== ZMO1576 (Short-chain dehydrogenase/reductase SDR), Zymomonas mobilis ==

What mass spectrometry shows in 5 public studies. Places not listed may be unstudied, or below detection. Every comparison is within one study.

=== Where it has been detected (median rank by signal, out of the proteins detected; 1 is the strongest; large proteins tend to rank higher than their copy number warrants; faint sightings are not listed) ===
• cultured cells  rank 700 of 1500 (5 studies, 550 to 910)

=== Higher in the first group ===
• cellobiose-adapted growth vs glucose growth [cell pellets of Zymomonas mobilis ZM4 expressing Caulobacter crescentus glycosyl hydrolase GH3]: 23× (n=3)
• sucrose-adapted growth vs glucose growth [cell pellets of Zymomonas mobilis ZM4 expressing Caulobacter crescentus glycosyl hydrolase GH3]: 2.3× (n=3)
• cellobiose-adapted growth vs glucose growth [extracellular fraction (culture supernatant) of Zymomonas mobilis ZM4 expressing Caulobacter crescentus glycosyl hydrolase GH3]: 15× (n=3)
• sucrose-adapted growth vs glucose growth [extracellular fraction (culture supernatant) of Zymomonas mobilis ZM4 expressing Caulobacter crescentus glycosyl hydrolase GH3]: 3.3× (n=3)
• aerobic vs anaerobic growth, rich medium, growth phase [Zymomonas mobilis ZM4 cells grown in rich medium with glucose]: 7.6× (n=3)
• aerobic vs anaerobic growth, rich medium, stationary phase [Zymomonas mobilis ZM4 cells grown in rich medium with glucose]: 11× (n=3)
• 6 h vs first sample during ammonium-limited shift to N2 fixation [anaerobic minimal-medium cultures of Zymomonas mobilis ZM4 grown on glucose]: 2.3× (n=3)
• 25% hydrolysate vs minimal medium [Zymomonas mobilis ZM4 cultures grown anaerobically]: 1.7× (n=3)
• 0.3 M ethanol vs untreated minimal medium [Zymomonas mobilis ZM4 cultures grown anaerobically]: 1.8× (n=3)
• 0.6 M ethanol vs untreated minimal medium [Zymomonas mobilis ZM4 cultures grown anaerobically]: 2.3× (n=3)
• 0.8 M ethanol vs untreated minimal medium [Zymomonas mobilis ZM4 cultures grown anaerobically]: 2.5× (n=3); this study has 2 more such comparisons